## EML4 (EMAP like 4) in Chlorocebus sabaeus

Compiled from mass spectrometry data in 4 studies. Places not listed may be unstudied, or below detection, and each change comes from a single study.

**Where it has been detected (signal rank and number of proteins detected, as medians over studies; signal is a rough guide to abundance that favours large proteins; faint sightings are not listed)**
- Vero E6 cells (Chlorocebus sabaeus with Severe acute respiratory syndrome coronavirus 2); no. 1000 of 4400 (3 studies, 740 to 2000)
- COS-7 cells; no. 1500 of 7900 (1 study)
- Vero E6 cells; no. 1800 of 5100 (2 studies, 740 to 2800)